# sfsA – Sugar fermentation stimulation protein A in Escherichia coli

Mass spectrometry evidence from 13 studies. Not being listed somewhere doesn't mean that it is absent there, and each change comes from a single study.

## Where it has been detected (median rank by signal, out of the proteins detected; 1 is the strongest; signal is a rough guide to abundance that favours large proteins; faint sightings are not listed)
cultured cells; no. 1300 of 2200 (9 studies, middle half 920 to 1500)
cultured cells (Escherichia coli with Escherichia virus T7); no. 1900 of 2700 (1 study)

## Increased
Escherichia coli K-12 MG1655 cultures; lon E240K suppressor vs rnpA49 parent, both at 30 C: 1.4-fold (n=2)
Escherichia coli K-12 MG1655 cultures; 5x rnpA49 amplification vs rnpA49 parent, both at 30 C: 1.4-fold (n=2)
Escherichia coli BW25113 cells grown anaerobically in LB with nitrate; tusA deletion vs wild type: quantified only in ΔtusA (n=3)

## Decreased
Escherichia coli K-12 MG1655 cells grown in Gutnick minimal medium and nitrogen-starved for 24 h; hfq deletion vs wild type: 1.3-fold (n=3)